Neurospora crassa csn-6 – COP9 signalosome complex subunit 6

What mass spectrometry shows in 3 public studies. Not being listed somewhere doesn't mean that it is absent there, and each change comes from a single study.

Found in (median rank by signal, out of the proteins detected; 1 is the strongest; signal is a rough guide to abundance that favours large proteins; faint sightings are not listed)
- conidia  #1100 of 3600 (1 study)
- mycelium  #1300 of 3600 (1 study)
- cultured cells  #1600 of 3200 (2 studies)